## glpF – Glycerol uptake facilitator, Staphylococcus aureus [A0A0H2XFG7]

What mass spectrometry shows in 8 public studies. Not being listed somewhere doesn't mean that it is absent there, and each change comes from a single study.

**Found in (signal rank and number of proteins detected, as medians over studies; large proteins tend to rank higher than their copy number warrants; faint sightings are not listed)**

• cultured cells | no. 770 of 1400 (5 studies, 540 to 960)

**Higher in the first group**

• crizotinib (0.5x MIC, 1 h) vs untreated [S. aureus Newman cultured in TSB]: 3.9x (n=3)
• 6 h vs 3 h of growth [cells of Staphylococcus aureus USA300 LAC grown in TSB]: 1.6x (n=4)
• 16 h vs 3 h of growth [cells of Staphylococcus aureus USA300 LAC grown in TSB]: 3.5x (n=4)
• cefazolin (16 µg/mL) vs untreated [Staphylococcus aureus USA300 JE2 cultures in BHI broth]: 4.7x (n=3)
• growth in milk vs growth on BHI [Staphylococcus aureus JE2 (MRSA) cultures grown on agar]: 5.7x (n=5)
• growth in milk vs growth on bovine serum [Staphylococcus aureus JE2 (MRSA) cultures grown on agar]: 5.1x (n=5)

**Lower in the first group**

• 500 µM 2,2-dipyridyl (6 h) vs untreated [Staphylococcus aureus USA300 LAC wild-type cells grown in TSB]: 1.7x (n=3)